## Golgi-targeted TurboID labelling versus no-ligase background in Drosophila larval fat body 6 h after wing disc ablation

Mgat2, an N-acetylglucosaminyltransferase that builds complex N-glycans in the Golgi, was fused to the biotin ligase TurboID and expressed only in the larval fat body. The fat body is the fly's main secretory organ, similar to liver and adipose tissue. Biotin-fed larvae whose wing discs had been ablated were sampled 6 h into repair. NeutrAvidin pull-downs from their fat bodies were compared with the same pull-downs from larvae expressing lacZ, which have no ligase and therefore give background binding only.

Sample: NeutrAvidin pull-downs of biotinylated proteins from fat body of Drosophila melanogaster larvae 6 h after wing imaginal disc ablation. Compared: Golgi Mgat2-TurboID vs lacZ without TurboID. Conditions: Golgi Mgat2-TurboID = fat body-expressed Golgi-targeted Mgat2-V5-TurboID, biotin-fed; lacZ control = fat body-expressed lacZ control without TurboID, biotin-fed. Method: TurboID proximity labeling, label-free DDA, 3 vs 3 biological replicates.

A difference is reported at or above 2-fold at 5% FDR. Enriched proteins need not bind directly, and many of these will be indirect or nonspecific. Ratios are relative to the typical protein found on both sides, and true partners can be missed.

Of 886 proteins compared, 178 were enriched.

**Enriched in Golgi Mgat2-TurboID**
Gene	Protein	Fold change	Same direction in
P58IPK	LD25575p	4300x	3/3
shv	DnaJ homolog shv	1300x	3/3
CG9911	CG9911, isoform A	490x	3/3
Calr	Calreticulin, isoform B	450x	3/3
Dmel\CG8507	LD29322p	350x	3/3
Jheh2	Epoxide hydrolase	270x	3/3
Fkbp14	Peptidylprolyl isomerase	260x	3/3
Creld	RE58433p	260x	3/3
EG:25E8.1	CG2918, isoform A	220x	3/3
prtp	Thioredoxin domain-containing protein 5 homolog	180x	3/3
Dmel\CG7011	Endoplasmic reticulum-Golgi intermediate compartment protein 3	160x	3/3
boca	LDLR chaperone boca	160x	3/3
ERp60	Protein disulfide-isomerase	140x	3/3
Fer2LCH	Ferritin	140x	3/3
Uggt	UDP-glucose:glycoprotein glucosyltransferase	130x	3/3
Gp210	Nuclear pore membrane glycoprotein 210	130x	3/3
Hmu	Adipocyte plasma membrane-associated protein Hemomucin	120x	3/3
Dmel\CG1371	Nodal modulator 3	100x	3/3
NTPase	NTPase, isoform F	98x	3/3
Dmel\CG16713	RH15675p	97x	3/3
Pdi	Protein disulfide-isomerase	96x	3/3
CaBP1	Protein disulfide-isomerase A6 homolog	75x	3/3
Cnx99A	Calnexin 99A, isoform A	71x	3/3
ergic53	Ergic53, isoform A	70x	3/3
Hrd3	Hrd3, isoform A	68x	3/3
Spp	SD07518p	67x	3/3
Fer1HCH	Ferritin	58x	3/3
LRP1	LDL receptor protein 1, isoform F	53x	3/3
nudC	Nuclear migration protein nudC	53x	3/3
Tango1	Transport and Golgi organization protein 1	52x	3/3
Sil1	Nucleotide exchange factor Sil1	40x	3/3
Prx4	thioredoxin-dependent peroxiredoxin	36x	3/3
Lsp1alpha	Larval serum protein 1 alpha chain	35x	3/3
BcDNA:GH09028	Uncharacterized protein, isoform F	34x	3/3
Dmel\CG8100	CG8100, isoform A	33x	3/3
Lpin	Lipin isoform K	29x	3/3
Dmel\CG32164	Artemis, isoform B	29x	3/3
FucT6	Alpha-(1,6)-fucosyltransferase	28x	3/3
Gp93	Glycoprotein 93	26x	3/3
CG3702	CG3702, isoform A	25x	3/3
BcDNA:GH07921	CG8108, isoform A	25x	3/3
Dmel\CG2233	GH20802p	22x	3/3
Dmel\CG6067	Peptidase S1 domain-containing protein	21x	3/3
Hsc70-3	Heat shock 70-kDa protein cognate 3, isoform E	21x	3/3
Obp99b	GEO09079p1	16x	3/3
CD98hc	CD98 heavy chain, isoform D	16x	3/3
Lsp1beta	Larval serum protein 1 beta, isoform B	15x	3/3
CG6230-RA	Cation-transporting ATPase	14x	3/3
Pal1	peptidylamidoglycolate lyase	13x	3/3
Fam114A	FI01459p	11x	3/3
CG5174	CG5174, isoform N	11x	3/3
Vps13	Intermembrane lipid transfer protein Vps13	11x	3/3
cora	Protein 4.1 homolog	10x	3/3
Dmel\CG17593	PAT complex subunit CCDC47	10x	3/3
Edem2	alpha-1,2-Mannosidase	9.2x	3/3
CG4972-RA	Nicalin	9x	3/3
cPges	Cytosolic Prostaglandin E synthase	9x	3/3
lig	Lingerer, isoform K	8.9x	3/3
CG3887	CG3887, isoform B	8.4x	3/3
wdp	Protein windpipe	8x	3/3
Slmap	Sarcolemmal membrane-associated protein	7.8x	3/3
l(1)G0320	Translocon-associated protein subunit alpha	7.2x	3/3
CCT8	T-complex protein 1 subunit theta	7x	3/3
Dmel\CG3226	Calcyclin-binding protein	6.9x	3/3
EMC1	ER membrane protein complex 1, isoform A	6.8x	3/3
PH4alphaEFB	Prolyl 4-hydroxylase alpha-related protein PH4[alpha]EFB	6.7x	3/3
HIP-R	Hsc70-interacting protein 2	6.5x	3/3
nocte	LP18708p	5.9x	3/3
SrpRbeta	Signal recognition particle receptor subunit beta	5.9x	3/3
CdsA	Phosphatidate cytidylyltransferase	5.7x	3/3
Torsin	Torsin-like protein	5.6x	3/3
Lsp1gamma	Larval serum protein 1 gamma chain	5.3x	3/3
Nmt	Glycylpeptide N-tetradecanoyltransferase	5.2x	3/3
Pfrx	6-phosphofructo 2-kinase/fructose 2,6-bisphosphatase long form	5.2x	3/3
Tmem131	Transmembrane protein 131 homolog	4.9x	3/3
Dhx15	ATP-dependent RNA helicase DHX15 homolog	4.9x	3/3
CG9512	CG9512, isoform A	4.9x	3/3
alien	Alien, isoform D	4.8x	3/3
sel	Protein seele	4.7x	3/3
CG7556	CG7556, isoform A	4.7x	3/3
TORIP	LD31235p	4.7x	3/3
Lsp2	Larval serum protein 2, isoform B	4.6x	3/3
Rpn13	Regulatory particle non-ATPase 13, isoform G	4.6x	3/3
beta'COP	Coatomer subunit beta'	4.6x	3/3
lectin-28C	Lectin type C	4.5x	3/3
Ent2	Equilibrative nucleoside transporter 2, isoform A	4.5x	3/3
mino	BcDNA.GH07066	4.3x	3/3
Syp	Syncrip, isoform Q	4.2x	3/3
Ero1L	Ero1-like protein	3.9x	3/3
CG34417	Uncharacterized protein, isoform T	3.8x	3/3
apolpp	Apolipophorins	3.8x	3/3
Edc3	Enhancer of mRNA-decapping protein 3	3.7x	3/3
Stt3B	Oligosaccharyl transferase 3	3.6x	3/3
Sec63	RE14391p	3.6x	3/3
Fbp1	Fat-body protein 1	3.4x	3/3
twr	Signal peptidase complex catalytic subunit SEC11	3.3x	3/3
Spase22-23	Signal peptidase complex subunit 3	3.3x	3/3
Gyf	GIGYF family protein Gyf	3.3x	3/3
SmB	Small nuclear ribonucleoprotein-associated protein B	3.1x	3/3
G6pd	Glucose-6-phosphate 1-dehydrogenase	3.1x	3/3
EP(3)3622	LD45603p	3.1x	3/3
ens	Ensconsin, isoform F	3.1x	3/3
CG2691	CG2691, isoform B	3.1x	3/3
Hsc70Cb	Hsc70Cb, isoform G	3.1x	3/3
oys	Lysophospholipid acyltransferase 6	3x	3/3
CCT4	T-complex protein 1 subunit delta	3x	3/3
Hsp83	Heat shock protein 83	2.9x	3/3
Bruce	BIR repeat containing ubiquitin-conjugating enzyme, isoform B	2.9x	3/3
Ge-1	Enhancer of mRNA-decapping protein 4 homolog	2.8x	3/3
regucalcin	Regucalcin, isoform D	2.7x	3/3
Lsd-1	Lipid storage droplets surface-binding protein 1	2.7x	3/3
Syx18	Syntaxin-18	2.6x	3/3
Dhc64C	Dynein heavy chain 64C, isoform I	2.5x	3/3
Col4a1	Collagen alpha-1(IV) chain	2.5x	3/3
l(1)G0020	RNA cytidine acetyltransferase	2.5x	3/3
Clbn	Ribosome quality control complex subunit NEMF homolog	2.5x	3/3
Nup50	Nuclear pore complex protein Nup50	2.4x	3/3
CG30091	Peptidase S1 domain-containing protein	2.4x	3/3
tyf	Twenty-four, isoform B	2.4x	2/2
shot	Short stop, isoform H	2.4x	3/3
eRF3	Ef1alpha-like factor, isoform A	2.4x	3/3
Jheh1	Epoxide hydrolase	2.3x	3/3
Map205	205 kDa microtubule-associated protein	2.3x	3/3
Dmel\CG15717	CG15717-PA	2.3x	3/3
Abcd3	ATP-binding cassette sub-family D member 3	2.2x	3/3
OstDelta	Dolichyl-diphosphooligosaccharide--protein glycosyltransferase subunit 2	2.2x	3/3
msk	D-Importin 7/RanBP7	2.2x	3/3
Nup358	E3 SUMO-protein ligase RanBP2	2.2x	3/3
Tmem214	AT01533p	2.1x	3/3
Tango5	FI17817p1	2.1x	3/3
HDAC6	Histone deacetylase 6, isoform G	2.1x	3/3
Gfat2	glutamine--fructose-6-phosphate transaminase (isomerizing)	2.1x	3/3
p47	GH01724p	2.1x	3/3
alt	Aluminum tubes, isoform G	2.1x	3/3

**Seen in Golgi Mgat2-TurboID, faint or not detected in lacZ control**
Gene	Description	Replicates detected
CG42336	Uncharacterized protein, isoform E	3/3
anon-WO0118547.323	Canopy b	3/3
CG12213	Uncharacterized protein, isoform C	3/3
alpha-Man-Ib	alpha-1,2-Mannosidase	3/3
CG17271	Uncharacterized protein, isoform A	3/3
BEST:LD29996	GH21273p	3/3
CG31915	Glycosyltransferase 25 family member	3/3
GlnRS	Probable glutamine--tRNA ligase	3/3
GlcAT-I	Galactosylgalactosylxylosylprotein 3-beta-glucuronosyltransferase I	3/3
CG12159	Uncharacterized protein, isoform A	3/3
Dmel\CG12121	RE59932p	3/3
CG42354	Uncharacterized protein, isoform F	3/3
Manf	Mesencephalic astrocyte-derived neurotrophic factor homolog	3/3
Ostgamma	GH11935p	3/3
Ttc1	Tetratricopeptide repeat protein 1	3/3
LanA	Laminin subunit alpha	3/3
Alg12	Dol-P-Man:Man(7)GlcNAc(2)-PP-Dol alpha-1,6-mannosyltransferase	3/3
SCAP	SREBP cleavage activating protein	3/3
CG5390-RA	CG5390, isoform A	3/3
Plod	Procollagen-lysine,2-oxoglutarate 5-dioxygenase	3/3
CG2852	Peptidyl-prolyl cis-trans isomerase	3/3
Pgant6	N-acetylgalactosaminyltransferase 6	3/3
Jheh3	Epoxide hydrolase	3/3
GCS1	Glucosidase 1, isoform B	3/3
CG9691	CG9691, isoform A	3/3
Gp150	Gp150, isoform D	3/3
PEK	Eukaryotic translation initiation factor 2-alpha kinase	3/3
CG17465	LD18032p	3/3
Prosalpha4	Proteasome subunit alpha type-7-1	3/3
PlexA	Plexin A, isoform A	3/3
Edem1	alpha-1,2-Mannosidase	3/3
Stim	Stromal interaction molecule homolog	3/3
cin	Molybdenum cofactor synthesis protein cinnamon	3/3
dHspB8	LD37169p	3/3
DCP1	Decapping protein 1, isoform A	3/3
Tep2	CD109 antigen	3/3
Sf3b3	Splicing factor 3B subunit 3	3/3
Not1	Not1, isoform H	3/3
EndoGI	Endonuclease G inhibitor, isoform A	3/3
bic	Transcription factor BTF3	3/3
Pih1D1	Pih1D1, isoform D	3/3
Nnp-1	Ribosomal RNA processing protein 1 homolog	3/3
CG42389	Miles to go, isoform E	3/3
v	Tryptophan 2,3-dioxygenase	3/3

Proteins above background are dominated by ER folding and quality-control factors (P58IPK, shv, calreticulin, calnexin, Hrd3, Uggt). Both ferritin subunits are enriched, which fits insect ferritin being a secreted, glycosylated iron carrier.